# Polar metabolites in human SEM leukemia cells carrying a control sgRNA

SEM is a human B-cell precursor acute lymphoblastic leukemia cell line. These cells express Cas9 and a guide that targets an intergenic region, so they serve as the unedited reference for a knockout of the copper importer SLC31A1. They were grown in standard RPMI-1640 with fetal bovine serum, and a targeted panel of polar metabolites was measured by HILIC LC-MS.

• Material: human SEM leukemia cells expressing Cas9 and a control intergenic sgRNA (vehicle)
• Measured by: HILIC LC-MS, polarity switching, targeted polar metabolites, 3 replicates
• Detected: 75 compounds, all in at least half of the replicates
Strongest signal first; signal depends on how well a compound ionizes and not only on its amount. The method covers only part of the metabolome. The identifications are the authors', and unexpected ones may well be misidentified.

1. Phosphocholine
2. Glycerophosphocholine
3. Proline
4. Glutamine
5. Arginine
6. Glutamic acid
7. Glyceric acid
8. Asparagine
9. ADP
10. Isoleucine
11. Malic acid
12. Glutathione
13. Leucine
14. Citric acid
15. Histidine
16. Creatine
17. Tyrosine
18. UDP
19. Palmitic acid
20. Methionine
21. Carnitine
22. Threonine
23. Methionine sulfoxide
24. NAD+
25. Alanine
26. Sarcosine
27. S-Adenosylmethionine
28. UDP-GlcNAc
29. CAR 2:0
30. Tryptophan
31. Succinic acid
32. GDP
33. CAR 4:0
34. Pyridoxine
35. Mannose
36. Fructose
37. Serine
38. CDP
39. cis-Aconitic acid
40. Fumaric acid
41. Aspartic acid
42. beta-Alanine
43. Hypotaurine
44. Creatinine
45. Ornithine
46. Citrulline
47. Glycerol 3-phosphate
48. Nicotinamide
49. NADH
50. trans-Urocanic acid
51. Lysine
52. Argininosuccinic acid
53. Glycine
54. Carbamoyl aspartic acid
55. DHAP
56. Asymmetric dimethylarginine
57. Cystathionine
58. Glutathione disulfide
59. S-Adenosylhomocysteine
60. 3-Phosphoglyceric acid
61. Acetyl-CoA
62. 5'-Methylthioadenosine
63. NADPH
64. Xanthosine
65. Kynurenine
66. CAR 3:0
67. Fructose 1,6-bisphosphate
68. IMP
69. FAD
70. Homocitrulline
71. Phosphoenolpyruvic acid
72. Carnosine
73. Dihydroorotic acid
74. Phosphocreatine
75. NADP+

Phosphocholine, the choline-derived precursor of phosphatidylcholine, gives the strongest signal, followed by glycerophosphocholine, proline and glutamine. Peak areas depend on how well each compound ionizes, so ranks across different metabolites are only a rough guide to relative amounts.